## Vicenin 2

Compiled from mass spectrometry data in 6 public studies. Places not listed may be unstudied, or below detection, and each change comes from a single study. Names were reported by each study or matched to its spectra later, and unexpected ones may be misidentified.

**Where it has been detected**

leaf (Citrus sinensis); 2 studies
plant tissue (Aconitum carmichaelii); 1 study
plant tissue (Amorpha fruticosa); 1 study
plant tissue (Arundina graminifolia); 1 study
plant tissue (Begonia cucullata); 1 study
plant tissue (Boehmeria nivea); 1 study
plant tissue (Bombax ceiba); 1 study
plant tissue (Broussonetia papyrifera); 1 study
plant tissue (Camellia sinensis); 1 study
budwood (Citrus sinensis); 1 study
several tissues (Citrus trifoliata); 1 study
plant tissue (Coffea arabica); 1 study
plant tissue (Cycas revoluta); 1 study
plant tissue (Cyperus rotundus); 1 study
plant tissue (Erythrina variegata); 1 study
plant tissue (Illicium henryi); 1 study
plant tissue (Indigofera bungeana); 1 study
plant tissue (Laurus nobilis); 1 study
plant tissue (Lespedeza thunbergii subsp. formosa); 1 study
plant tissue (Lonicera japonica); 1 study
plant tissue (Lygodium japonicum); 1 study
several tissues (Marchantia polymorpha); 1 study
silage (Medicago sativa); 1 study
several tissues (Michelia maudiae); 1 study
plant tissue (Nerium oleander); 1 study
plant tissue (Ormosia hosiei); 1 study
plant tissue (Passiflora edulis); 1 study
plant tissue (Perilla frutescens); 1 study
plant tissue (Phyllostachys edulis); 1 study
plant tissue (Pinellia ternata); 1 study
leaf (Piper); 1 study
plant extract (Piper arboreum); 1 study
plant extract (Piper nigrum); 1 study
plant tissue (Platycodon grandiflorus); 1 study
plant tissue (Rhynchosia volubilis); 1 study
plant tissue (Robinia pseudoacacia); 1 study
plant tissue (Rostellularia procumbens); 1 study
plant tissue (Salix chienii); 1 study
plant tissue (Scutellaria barbata); 1 study
plant tissue (Sedum alfredii); 1 study
several tissues (Solidago canadensis); 1 study
plant tissue (Stachyurus yunnanensis); 1 study
plant tissue (Tamarindus indica); 1 study
plant tissue (Wisteria sinensis); 1 study
several tissues (Zea mays); 1 study